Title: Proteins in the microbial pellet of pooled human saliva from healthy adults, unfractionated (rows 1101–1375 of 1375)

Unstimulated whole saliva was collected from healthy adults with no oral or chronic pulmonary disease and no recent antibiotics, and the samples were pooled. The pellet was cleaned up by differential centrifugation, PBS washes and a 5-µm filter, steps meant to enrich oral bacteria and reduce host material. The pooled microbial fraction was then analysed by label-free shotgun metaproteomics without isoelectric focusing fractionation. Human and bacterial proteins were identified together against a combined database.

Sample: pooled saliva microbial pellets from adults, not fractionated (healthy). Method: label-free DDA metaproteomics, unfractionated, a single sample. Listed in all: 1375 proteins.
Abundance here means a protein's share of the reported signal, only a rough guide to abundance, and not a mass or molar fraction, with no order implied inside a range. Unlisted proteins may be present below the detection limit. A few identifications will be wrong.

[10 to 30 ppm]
gene_or_accession	name
BRK1	Protein BRICK1
CDSN	Corneodesmosin
CMPK1	UMP-CMP kinase
DMKN	Dermokine
DSC1	Desmocollin-1
EPHX1	Epoxide hydrolase 1
ERLIN1	Erlin-1
ERLIN2	Erlin-2
GET3	ATPase GET3
KLK7	Kallikrein-7
KNG1	Kininogen-1
KRT8	Keratin, type II cytoskeletal 8
NIBAN2	Protein Niban 2
PKP3	Plakophilin-3
RCC2	Protein RCC2
RUVBL2	RuvB-like 2
SEPTIN9	Septin-9
SEQF1013_01791	Fructose-bisphosphate aldolase
SEQF1018_01050	NAD-specific glutamate dehydrogenase
SEQF1039_00214	30S ribosomal protein S1
SEQF1059_00797	putative ABC transporter ATP-binding protein
SEQF1066_01264	Purine nucleoside phosphorylase DeoD-type
SEQF1103_00826	S-layer protein SlpA
SEQF1165_01559	Nitrous-oxide reductase
SEQF1166_01951	ATP synthase subunit alpha
SEQF1175_01527	Dihydrolipoyl dehydrogenase
SEQF1183_01477	Polyribonucleotide nucleotidyltransferase
SEQF1195_00973	50S ribosomal protein L16
SEQF1264_00608	Adhesin YadA
SEQF1380_00657	ATP synthase subunit alpha
SEQF1405_01280	Maltodextrin phosphorylase
SEQF1478_00217	Pyruvate synthase
SEQF1478_01813	Ornithine carbamoyltransferase
SEQF1596_01297	Elongation factor Tu
SEQF1598_00213	Fe(2+) transporter FeoB
SEQF1598_01352	Lactate utilization protein B
SEQF1598_01359	Glycerol kinase
SEQF1598_01552	ATP synthase subunit alpha
SEQF1607_00096	Proline racemase
SEQF1608_01349	30S ribosomal protein S5
SEQF1616_00798	Methyl-accepting chemotaxis protein 4
SEQF1647_00063	Carbamoyl-phosphate synthase large chain
SEQF1647_00982	Glutathione-binding protein GsiB
SEQF1653_00088	Outer membrane protein 40
SEQF1666_00049	Phosphoglycerate kinase
SEQF1666_01590	Uracil phosphoribosyltransferase
SEQF1702_01991	30S ribosomal protein S16
SEQF1724_01499	Chaperone protein DnaK
SEQF1854_01040	Glycine reductase complex component B subunit gamma
SEQF1880_01111	3-hydroxybutyryl-CoA dehydrogenase
SEQF1888_00073	Tagatose 1,6-diphosphate aldolase
SEQF1939_00326	Elongation factor Tu
SEQF1952_00512	DNA-directed RNA polymerase subunit beta
SEQF1989_00437	TonB-dependent receptor SusC
SEQF1989_01048	50S ribosomal protein L20
SEQF1994_02115	Alkyl hydroperoxide reductase subunit C
SEQF1996_00488	Ribosome hibernation promotion factor
SEQF2031_00686	Trigger factor
SEQF2128_00165	30S ribosomal protein S11
SEQF2142_01094	Bifunctional protein PutA
SEQF2191_00483	50S ribosomal protein L2
SEQF2197_00008	30S ribosomal protein S6
SEQF2197_00484	50S ribosomal protein L5
SEQF2197_00820	30S ribosomal protein S16
SEQF2197_01011	L-lactate dehydrogenase 2
SEQF2220_01391	Cell division protein FtsA
SEQF2243_00853	Succinyl-CoA:coenzyme A transferase
SEQF2317_02484	hypothetical protein
SEQF2326_01679	Major outer membrane protein
SEQF2399_01130	50S ribosomal protein L10
SEQF2430_00504	Phosphoglucosamine mutase
SEQF2430_01421	Translation initiation factor IF-2
SEQF2430_01720	Chaperone protein DnaK
SEQF2430_01997	Autolysin
SEQF2450_00090	50S ribosomal protein L1
SEQF2450_00487	Formate acetyltransferase 1
SEQF2450_00581	30S ribosomal protein S4
SEQF2450_01465	50S ribosomal protein L18
SEQF2454_01155	Flagellar motor switch protein FliN
SEQF2501_01221	Ketol-acid reductoisomerase (NADP(+))
SEQF2502_01207	Elongation factor Ts
SEQF2502_01965	Triosephosphate isomerase
SEQF2510_00435	Ribosomal large subunit pseudouridine synthase B
SEQF2555_02128	hypothetical protein
SEQF2563_01625	Pyridoxal 5-phosphate synthase subunit PdxS
SEQF2573_01916	Malate dehydrogenase
SEQF2574_01802	hypothetical protein
SEQF2578_01753	Outer membrane efflux protein BepC
SEQF2583_00619	DNA-directed RNA polymerase subunit beta
SEQF2625_00203	Ornithine carbamoyltransferase, catabolic
SEQF2684_00171	50S ribosomal protein L28
SEQF2686_02078	50S ribosomal protein L16
SEQF2705_02721	L-lactate dehydrogenase 2
SEQF2739_00036	putative glycerol uptake facilitator protein
SEQF2739_00407	L-lactate dehydrogenase 2
SEQF2739_00756	Uridylate kinase
SEQF2739_01057	Protein translocase subunit SecA
SEQF2745_02490	60 kDa chaperonin 1
SEQF2752_00565	Methylmalonyl-CoA mutase
SEQF2771_00394	Cytoplasmic filament protein A
SEQF2777_00756	Enolase
SEQF2792_00231	30S ribosomal protein S19
SEQF2795_01839	Elongation factor Tu
SEQF2811_00821	30S ribosomal protein S5
SEQF2811_01628	NAD-dependent malic enzyme
SEQF2816_00001	Putative K(+)-stimulated pyrophosphate-energized sodium pump
SEQF2899_00868	Alcohol dehydrogenase 1
SEQF2913_00581	ATP-dependent 6-phosphofructokinase
SEQF2913_00667	NADP-dependent glyceraldehyde-3-phosphate dehydrogenase
SEQF2913_01799	Glutamine synthetase
SEQF2917_00740	Enolase
SEQF2920_00964	Phosphoglucomutase
SEQF3018_00832	Urocanate hydratase
SEQF3053_00095	Alkyl hydroperoxide reductase subunit C
SEQF3057_01226	Acetate kinase
SEQF3060_00662	Cob(I)yrinic acid a,c-diamide adenosyltransferase
SEQF3060_01636	50S ribosomal protein L3
SEQF3060_01909	Glucose-1-phosphate adenylyltransferase
SEQF3063_01029	30S ribosomal protein S16
SEQF3072_01277	DNA-directed RNA polymerase subunit alpha
SEQF3090_00803	Starch-binding protein SusD
SEQF3096_00398	NADPH-ferredoxin reductase FprA
SEQF3096_00490	Ferrochelatase
SEQF3096_00708	Branched-chain-amino-acid aminotransferase
SEQF3096_00848	O-acetylserine sulfhydrylase
SEQF3096_01356	Glutamyl-tRNA(Gln) amidotransferase subunit C
SEQF3096_01397	Nicotinate phosphoribosyltransferase pncB1
SEQF3096_01530	Peptide chain release factor 2
SEQF3096_01639	ATP-dependent 6-phosphofructokinase
SEQF3096_01725	50S ribosomal protein L16
SEQF3096_01857	Phosphoribosylformylglycinamidine synthase subunit PurL
SEQF3096_01859	Phosphoribosylformylglycinamidine synthase subunit PurS
SERPINB13	Serpin B13
THEMIS2	Protein THEMIS2
TMBIM1	Protein lifeguard 3
TTR	Transthyretin
VNN1	Pantetheinase

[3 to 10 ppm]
id	protein_name
AGT	Angiotensinogen
C5	Complement C5
CES2	Cocaine esterase
DCXR	L-xylulose reductase
DEK	Protein DEK
FLNB	Filamin-B
KLKB1	Plasma kallikrein
KRT33A	Keratin, type I cuticular Ha3-I
NDRG1	Protein NDRG1
PLEC	Plectin
PROM1	Prominin-1
SEPTIN7	Septin-7
SEQF1018_00777	N-acetyl-gamma-glutamyl-phosphate reductase
SEQF1039_01317	50S ribosomal protein L9
SEQF1058_00084	Glutaconyl-CoA decarboxylase subunit beta
SEQF1100_00733	Uracil phosphoribosyltransferase
SEQF1100_01720	Sodium/proline symporter
SEQF1109_00754	Dihydrolipoyl dehydrogenase
SEQF1165_01950	Carbamoyl-phosphate synthase large chain
SEQF1165_02084	hypothetical protein
SEQF1195_01126	Multidrug export protein AcrE
SEQF1195_01922	Inosine-5-monophosphate dehydrogenase
SEQF1275_00120	DNA-directed RNA polymerase subunit beta
SEQF1287_01510	Outer membrane porin F
SEQF1331_01730	50S ribosomal protein L5
SEQF1367_00393	putative manganese-dependent inorganic pyrophosphatase
SEQF1367_00804	Aspartate-semialdehyde dehydrogenase
SEQF1388_00231	putative ABC transporter solute-binding protein YclQ
SEQF1388_00255	Inosine-5-monophosphate dehydrogenase
SEQF1598_00276	Succinyl-CoA:coenzyme A transferase
SEQF1598_01350	putative FAD-linked oxidoreductase
SEQF1598_01554	ATP synthase subunit beta
SEQF1598_01707	Flagellar hook protein FlgE
SEQF1598_01804	Pyruvate synthase
SEQF1605_00179	Glyceraldehyde-3-phosphate dehydrogenase
SEQF1607_00055	Hydroxylamine reductase
SEQF1607_00688	Diaminopropionate ammonia-lyase
SEQF1607_02282	Chaperone protein DnaK
SEQF1610_01108	Alkyl hydroperoxide reductase subunit C
SEQF1616_01187	Nitronate monooxygenase
SEQF1617_00570	Outer membrane protein 40
SEQF1657_00189	Nitrate reductase alpha subunit
SEQF1657_01277	Maltodextrin phosphorylase
SEQF1673_02001	Methyl-accepting chemotaxis protein McpU
SEQF1674_02301	Formate--tetrahydrofolate ligase
SEQF1677_00858	50S ribosomal protein L10
SEQF1698_01634	Acetylornithine deacetylase
SEQF1703_01986	Ribosome-binding ATPase YchF
SEQF1790_02060	hypothetical protein
SEQF1860_02168	Major outer membrane protein P.IB
SEQF1895_01671	DNA-directed RNA polymerase subunit beta
SEQF1899_00818	Enolase
SEQF1901_01788	30S ribosomal protein S11
SEQF1901_01973	ATP synthase subunit alpha
SEQF1936_01615	50S ribosomal protein L19
SEQF1947_00495	Flagellar filament outer layer protein
SEQF1967_01169	Peroxyureidoacrylate/ureidoacrylate amidohydrolase RutB
SEQF1986_01875	hypothetical protein
SEQF1989_01548	Hydroxypyruvate reductase
SEQF1994_02114	Alkyl hydroperoxide reductase AhpD
SEQF2000_01429	hypothetical protein
SEQF2011_02166	Phosphoglycerate kinase
SEQF2019_01352	Elongation factor Tu
SEQF2020_00259	30S ribosomal protein S5
SEQF2029_02026	30S ribosomal protein S7
SEQF2031_00943	Fructokinase
SEQF2031_01456	Trehalose import ATP-binding protein SugC
SEQF2051_00645	Elongation factor G
SEQF2197_00483	50S ribosomal protein L24
SEQF2197_00869	50S ribosomal protein L21
SEQF2197_00870	50S ribosomal protein L27
SEQF2197_01584	Protein RecA
SEQF2197_01629	Flavohemoprotein
SEQF2243_00974	DNA-directed RNA polymerase subunit alpha
SEQF2340_00551	30S ribosomal protein S11
SEQF2343_00968	Maltose/maltodextrin-binding protein
SEQF2430_00088	CRISPR system Cascade subunit CasC
SEQF2430_00182	Polyribonucleotide nucleotidyltransferase
SEQF2430_00434	CTP synthase
SEQF2430_01580	Bifunctional IPC transferase and DIPP synthase
SEQF2450_00046	Pyrophosphate--fructose 6-phosphate 1-phosphotransferase
SEQF2450_00207	Ketol-acid reductoisomerase (NADP(+))
SEQF2450_00609	Nucleoid-associated protein Lsr2
SEQF2450_00755	4-alpha-glucanotransferase
SEQF2450_00794	Alpha-1,4-glucan:maltose-1-phosphate maltosyltransferase 1
SEQF2450_01523	HTH-type transcriptional repressor YvoA
SEQF2480_00203	Galactose-6-phosphate isomerase subunit LacB
SEQF2502_00976	Pyruvate kinase I
SEQF2594_00547	Glycerol kinase
SEQF2632_01409	Enolase
SEQF2677_02289	Glycine--tRNA ligase
SEQF2679_02182	ATP synthase subunit beta, sodium ion specific
SEQF2684_01942	Chaperone protein dnaK2
SEQF2689_01965	Fructose-bisphosphate aldolase
SEQF2716_00329	ATP synthase subunit alpha
SEQF2716_00528	S-adenosylmethionine synthase
SEQF2733_00812	Elongation factor Tu
SEQF2739_00552	putative transcriptional regulatory protein/MSMEI_2866
SEQF2748_01244	Ornithine carbamoyltransferase
SEQF2748_02211	Phosphoglycerate kinase
SEQF2767_01529	hypothetical protein
SEQF2777_01982	Arginine deiminase
SEQF2790_01490	Glutamate dehydrogenase
SEQF2811_01755	Rubrerythrin
SEQF2841_01196	Hydroxylamine reductase
SEQF2843_01200	Formate--tetrahydrofolate ligase
SEQF2856_00348	Allophycocyanin alpha chain
SEQF2913_00349	Cysteine synthase
SEQF2913_01045	Maltose/maltodextrin-binding protein
SEQF2913_01848	50S ribosomal protein L1
SEQF2916_00468	Malate dehydrogenase
SEQF2919_01391	3-oxoacyl-[acyl-carrier-protein] synthase 2
SEQF3022_01535	D-galactose-binding periplasmic protein
SEQF3053_01288	Elongation factor Tu
SEQF3055_01203	Elongation factor Tu
SEQF3060_01148	NAD-dependent malic enzyme
SEQF3060_01455	D-methionine-binding lipoprotein MetQ
SEQF3060_01910	Glycogen biosynthesis protein GlgD
SEQF3063_01487	Ferric aerobactin receptor
SEQF3063_02913	Histidine--tRNA ligase
SEQF3063_02938	Succinate--CoA ligase
SEQF3065_01769	S-adenosylmethionine synthase
SEQF3090_02176	hypothetical protein
SEQF3096_00440	Dihydrolipoyl dehydrogenase
SEQF3096_00739	Pca operon regulatory protein
SEQF3096_00909	50S ribosomal protein L19
SEQF3096_01127	Threonylcarbamoyl-AMP synthase
SEQF3096_01244	50S ribosomal protein L27
SEQF3096_01305	L-lactate dehydrogenase 2
SEQF3096_01333	30S ribosomal protein S15
SEQF3096_01756	UTP--glucose-1-phosphate uridylyltransferase
SEQF3096_01912	Aspartate-semialdehyde dehydrogenase
VARS1	Valine--tRNA ligase

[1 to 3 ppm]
gene_or_accession	protein_name
SEQF2031_00869	UDP-N-acetyl-D-glucosamine 6-dehydrogenase
SEQF2142_01579	Major outer membrane protein P.IB
SEQF2428_00357	5-methyltetrahydropteroyltriglutamate--homocysteine methyltransferase
SEQF2430_02036	Biotin carboxylase
SEQF2637_02397	hypothetical protein